## Smc1a – Structural maintenance of chromosomes protein 1A, Mus musculus [Q9CU62] (entries 1 to 215 of 430)

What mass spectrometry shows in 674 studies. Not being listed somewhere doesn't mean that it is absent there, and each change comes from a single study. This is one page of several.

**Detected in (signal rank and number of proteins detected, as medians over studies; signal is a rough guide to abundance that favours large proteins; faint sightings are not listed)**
- lymph node T cells  rank 61 of 7000 (1 study)
- MH22a cells  rank 59 of 6300 (1 study)
- cancer-associated fibroblasts  rank 61 of 5500 (1 study)
- NSC-34 cells  rank 99 of 6300 (1 study)
- B16-F10 cells  rank 120 of 7400 (1 study)
- embryo head  rank 120 of 7400 (1 study)
- B cells  rank 120 of 6000 (3 studies, 76 to 180)
- LLC cells  rank 120 of 5500 (1 study)
- spinal cord neural stem cells  rank 120 of 5400 (1 study)
- ML-1 cells  rank 150 of 7000 (1 study)
- colon epithelium (Mus musculus with Citrobacter rodentium)  rank 150 of 6300 (1 study)
- N9 microglia  rank 150 of 6300 (1 study)
- dorsal root ganglion macrophages  rank 87 of 1900 (1 study)
- liver sinusoidal endothelial cells  rank 170 of 6500 (1 study)
- naive CD4+ T cells  rank 130 of 3500 (4 studies, 100 to 490)
- B16 cells  rank 170 of 5600 (1 study)
- cortical astrocytes  rank 190 of 6500 (1 study)
- blood basophils  rank 150 of 3700 (1 study)
- activated CD4+ T cells  rank 180 of 4600 (2 studies)
- spleen B cells  rank 200 of 5900 (2 studies, 180 to 220)
- forebrain  rank 230 of 7600 (1 study)
- bone marrow pro/pre-B cells  rank 180 of 4200 (1 study)
- spinal cord stem cell cultures  rank 200 of 4900 (1 study)
- Th2 cells  rank 240 of 7200 (2 studies, 230 to 250)
- peritoneal mast cells  rank 200 of 4700 (1 study)
- alveolar type 2 cells  rank 190 of 3700 (1 study)
- induced regulatory T cells  rank 210 of 3800 (1 study)
- glomerular endothelial cells  rank 220 of 4000 (1 study)
- blood progenitor cells  rank 340 of 8300 (1 study)
- E0771 cells  rank 290 of 6000 (1 study)
- KP-1 cells  rank 230 of 3600 (1 study)
- glomeruli  rank 380 of 9700 (1 study)
- activated splenocytes  rank 280 of 5000 (1 study)
- dendritic cells  rank 96 of 560 (1 study)
- cortical neurons (Mus musculus with West Nile virus)  rank 290 of 4800 (1 study)
- bone marrow neutrophils  rank 260 of 4000 (3 studies, 200 to 1200)
- Hoxb8-FL cells  rank 210 of 2600 (1 study)
- naive CD8+ T cells  rank 290 of 4700 (2 studies, 210 to 370)
- spermatogonia  rank 330 of 5900 (2 studies, 240 to 430)
- bone marrow inflammatory monocytes  rank 350 of 6700 (1 study)
- lung neutrophils  rank 270 of 4000 (2 studies, 210 to 340)
- neocortex  rank 310 of 5100 (1 study)
- bone marrow monocytes  rank 300 of 4100 (1 study)
- preMegE bone marrow progenitors  rank 310 of 4200 (1 study)
- mesangial cells  rank 280 of 3500 (1 study)
- muscle satellite cells  rank 250 of 2700 (1 study)
- cortical GFP-negative cells  rank 300 of 3900 (2 studies)
- peritoneal exudate cells  rank 330 of 4700 (1 study)
- fibroblasts  rank 390 of 6400 (2 studies, 250 to 540)
- T cells  rank 350 of 5100 (4 studies, 55 to 960)
- AML cells  rank 370 of 5600 (1 study)
- lineage-negative bone marrow cells  rank 320 of 4000 (1 study)
- preCFU-E bone marrow progenitors  rank 360 of 4400 (1 study)
- kidney medullary cells  rank 350 of 4200 (1 study)
- anterior presomitic mesoderm  rank 470 of 7500 (1 study)
- activated B cells  rank 480 of 7800 (2 studies, 430 to 530)
- lung fibroblasts  rank 460 of 7100 (1 study)
- posterior presomitic mesoderm  rank 480 of 7400 (1 study)
- somites  rank 480 of 7500 (1 study)
- MutuDC cells  rank 460 of 6400 (1 study)
- KPK cells  rank 350 of 3700 (1 study)
- diaphragm  rank 460 of 6100 (1 study)
- preosteoclasts  rank 450 of 5600 (1 study)
- synovial fluid cells  rank 340 of 3100 (1 study)
- CD4+ T cells  rank 480 of 6100 (9 studies, middle half 150 to 560)
- Ba/F3 cells  rank 440 of 4900 (3 studies, 270 to 520)
- cortical projection neurons  rank 240 of 1400 (1 study)
- Th17 cells  rank 430 of 4600 (2 studies, 42 to 820)
- hepatoma cells  rank 600 of 8600 (1 study)
- cortical cultures (Mus musculus with Human alphaherpesvirus 1)  rank 420 of 4100 (1 study)
- lung tumor  rank 470 of 5000 (2 studies, 120 to 820)
- inhibitory forebrain neurons  rank 410 of 3800 (1 study)
- colon epithelial cells  rank 460 of 4700 (5 studies, 240 to 1100)
- head  rank 520 of 5800 (1 study)
- liver endothelial cells  rank 440 of 4100 (1 study)
- cytotoxic T cells  rank 570 of 6600 (5 studies, 550 to 600)
- blood myeloid cells  rank 550 of 6000 (1 study)
- Neuro-2a cells  rank 620 of 6900 (3 studies, 460 to 1000)
- T-cell blasts  rank 490 of 4100 (1 study)
- lung endothelial cells  rank 240 of 900 (1 study)
- skin fibroblasts  rank 600 of 5400 (1 study)
- LM3 cells  rank 640 of 5800 (1 study)
- neural retina  rank 670 of 6200 (2 studies, 290 to 1000)
- forebrain excitatory neurons  rank 580 of 4700 (1 study)
- microglia  rank 670 of 6000 (9 studies, middle half 540 to 1100)
- γδT17 cells  rank 680 of 6100 (1 study)
- type II pneumocytes  rank 350 of 1600 (1 study)
- thymus  rank 790 of 7900 (2 studies, 760 to 810)
- intestinal crypts  rank 550 of 3800 (2 studies, 520 to 570)
- skeletal muscle endothelial cells  rank 260 of 810 (1 study)
- gastric epithelial cells  rank 610 of 4400 (1 study)
- podocytes  rank 690 of 5500 (2 studies, 340 to 1000)
- cortical thymic epithelial cells  rank 520 of 2900 (1 study)
- CLU177 cells  rank 620 of 4100 (1 study)
- MIN6 cells  rank 720 of 5600 (2 studies, 620 to 820)
- tail tendon  rank 470 of 2300 (1 study)
- neural stem cells  rank 580 of 3600 (4 studies, 270 to 860)
- alveolar macrophages  rank 620 of 4000 (1 study)
- primary myoblasts  rank 700 of 5000 (2 studies, 450 to 960)
- heart endothelial cells  rank 290 of 820 (1 study)
- lung tumor-derived cells  rank 430 of 1800 (1 study)
- Y1 cells  rank 590 of 3400 (1 study)
- MEF cells  rank 730 of 5100 (1 study)
- embryonic stem cells  rank 720 of 4900 (26 studies, middle half 600 to 1100)
- hematopoietic stem cells  rank 410 of 1500 (3 studies, 220 to 460)
- full-grown oocytes  rank 610 of 3400 (1 study)
- mIMCD-3 cells  rank 750 of 5100 (2 studies, 400 to 1100)
- splenic CD4+ T cells  rank 430 of 1700 (1 study)
- femur  rank 840 of 6200 (1 study)
- retina  rank 720 of 4400 (13 studies, middle half 440 to 1000)
- iKras PDAC cells  rank 780 of 5100 (1 study)
- cortical cultures  rank 570 of 2700 (2 studies, 470 to 660)
- kidney glomerulus  rank 1000 of 8800 (1 study)
- ovary  rank 930 of 6900 (2 studies, 500 to 1400)
- forearm bone  rank 890 of 6400 (1 study)
- natural killer cells  rank 760 of 4600 (2 studies, 270 to 1200)
- blastocyst  rank 740 of 4300 (4 studies, 260 to 890)
- cardiac outflow tract  rank 890 of 6200 (1 study)
- NIH-3T3 cells  rank 760 of 4600 (8 studies, middle half 650 to 860)
- pelvis  rank 880 of 6100 (1 study)
- gastruloids  rank 810 of 5000 (1 study)
- pluripotent stem cells  rank 970 of 7000 (1 study)
- CGR8 cells  rank 900 of 6000 (1 study)
- CD8+ T cells  rank 940 of 6500 (15 studies, middle half 420 to 1000)
- leukemia stem cells  rank 910 of 6100 (2 studies, 810 to 1000)
- spinal cord macrophages  rank 1100 of 8400 (1 study)
- immortalized macrophages  rank 690 of 3400 (2 studies, 570 to 820)
- bone marrow  rank 790 of 4400 (4 studies, 510 to 1200)
- intestinal crypt (Paneth cell-enriched)  rank 370 of 1000 (1 study)
- Pfa1 cells  rank 760 of 4100 (1 study)
- paw skin  rank 1000 of 6900 (2 studies, 520 to 1500)
- back skin  rank 730 of 3600 (1 study)
- colon (Mus musculus with Citrobacter rodentium)  rank 830 of 4700 (1 study)
- intestinal organoids  rank 820 of 4600 (3 studies, 720 to 1400)
- J774A.1 cells  rank 940 of 5900 (1 study)
- lung adenocarcinoma cells  rank 910 of 5500 (1 study)
- hematopoietic progenitor cells  rank 1000 of 6600 (1 study)
- intestinal villus  rank 400 of 1000 (1 study)
- C2C12 cells  rank 970 of 6100 (2 studies, 620 to 1300)
- pre-B cells  rank 680 of 3000 (2 studies, 460 to 910)
- marginal zone B cells  rank 890 of 4900 (1 study)
- RAW264.7 cells (Mus musculus with Streptococcus suis)  rank 670 of 2800 (1 study)
- splenic marginal zone B cells  rank 890 of 4900 (1 study)
- muscle stem cells  rank 970 of 5900 (2 studies, 820 to 1100)
- embryo  rank 940 of 5400 (2 studies, 510 to 1400)
- cortical neurons  rank 940 of 5200 (8 studies, middle half 490 to 1700)
- spleen  rank 1000 of 6300 (12 studies, middle half 690 to 1100)
- intestinal smooth muscle  rank 410 of 960 (1 study)
- olfactory bulb  rank 970 of 5200 (2 studies, 880 to 1100)
- intestinal epithelial cells  rank 1200 of 7300 (1 study)
- 1-cell embryo  rank 680 of 2500 (1 study)
- rod photoreceptors  rank 440 of 1100 (1 study)
- MPC3 cells  rank 690 of 2500 (1 study)
- bone marrow-derived macrophages  rank 980 of 5100 (11 studies, middle half 460 to 1400)
- RAW264.7 cells  rank 860 of 3800 (6 studies, 120 to 1200)
- LSK hematopoietic stem and progenitor cells  rank 550 of 1500 (1 study)
- ileum  rank 1100 of 6100 (1 study)
- embryonic fibroblasts  rank 1000 of 5000 (25 studies, middle half 800 to 1200)
- neural progenitor cells  rank 690 of 2400 (3 studies, 230 to 900)
- neuroblastoma tumor  rank 1300 of 8200 (2 studies, 1000 to 1600)
- spermatocytes  rank 1200 of 7000 (1 study)
- pancreatic epithelial cells  rank 1100 of 5400 (1 study)
- BMA3.1A7 cells  rank 1100 of 5500 (1 study)
- calvaria  rank 1000 of 4600 (1 study)
- AML12 cells  rank 950 of 4100 (3 studies, 680 to 1300)
- lung  rank 1100 of 5700 (19 studies, middle half 760 to 1400)
- brain endothelial cells  rank 910 of 3700 (6 studies, 300 to 2000)
- EpH4 cells  rank 650 of 1800 (1 study)
- small cell lung cancer cells  rank 1200 of 5700 (1 study)
- forepaw  rank 910 of 3500 (1 study)
- thalamus  rank 1500 of 8800 (1 study)
- distal colon  rank 1200 of 6000 (1 study)
- colon crypt stem cells  rank 640 of 1600 (1 study)
- proximal colon  rank 1200 of 5900 (1 study)
- bone marrow-derived dendritic cells  rank 860 of 2900 (2 studies, 640 to 1100)
- adipose tissue  rank 1300 of 6500 (1 study)
- nucleus pulposus  rank 1100 of 4300 (1 study)
- cardiomyocytes  rank 1200 of 5800 (2 studies, 1000 to 1400)
- macrophages  rank 1200 of 5500 (2 studies, 1100 to 1400)
- pancreatic cancer organoids  rank 1200 of 5100 (1 study)
- bone marrow-derived dendritic cells (Mus musculus with Murine coronavirus)  rank 830 of 2600 (1 study)
- aortic arch  rank 680 of 1700 (1 study)
- cecal submucosal edema  rank 750 of 2100 (1 study)
- orthotopic ovarian tumor  rank 520 of 930 (1 study)
- sublingual gland  rank 1100 of 3900 (1 study)
- glomerulus  rank 1100 of 4200 (5 studies, 660 to 1600)
- cochlea  rank 660 of 1500 (1 study)
- cardiac endothelial cells  rank 800 of 2100 (1 study)
- heart left ventricle  rank 1200 of 4600 (4 studies, 520 to 2400)
- trachea  rank 620 of 1300 (1 study)
- mast cells  rank 1400 of 6600 (1 study)
- tenocytes  rank 1400 of 6200 (1 study)
- splenic red pulp macrophages  rank 1400 of 6400 (1 study)
- RIL-175 cells  rank 770 of 1900 (1 study)
- late 2-cell embryo  rank 1300 of 5200 (2 studies)
- primary neurons  rank 1300 of 5000 (2 studies, 620 to 1900)
- BV-2 cells  rank 1400 of 6100 (4 studies, 1100 to 2200)
- kidney abscess (Mus musculus with Staphylococcus aureus)  rank 820 of 2100 (1 study)
- colon absorptive progenitor cells  rank 740 of 1600 (1 study)
- peritoneal macrophages  rank 1500 of 6800 (1 study)
- ear dermis  rank 820 of 2000 (1 study)
- IMG microglial cells  rank 1600 of 7700 (2 studies, 1300 to 2000)
- lens  rank 1000 of 3100 (2 studies, 1000 to 1100)
- cerebral microvessels  rank 900 of 2300 (1 study)
- immortalized bone marrow-derived macrophages  rank 1200 of 4400 (5 studies, 810 to 2300)
- osteoclasts  rank 1100 of 3400 (1 study)
- circle of Willis  rank 1200 of 4000 (1 study)
- abscess interface (Mus musculus with Staphylococcus aureus)  rank 900 of 2200 (1 study)
- cerebellum  rank 1400 of 5500 (9 studies, middle half 1200 to 1900)
- stomach  rank 1700 of 7700 (3 studies, 1600 to 2600)
- submandibular gland  rank 1200 of 3900 (1 study)
- NCU10K cells  rank 1200 of 3600 (1 study)
- small intestine epithelium  rank 1300 of 4200 (2 studies, 1200 to 1400)
- saliva  rank 1000 of 2700 (1 study)
- pancreatic islets  rank 1500 of 5900 (5 studies, 720 to 2100)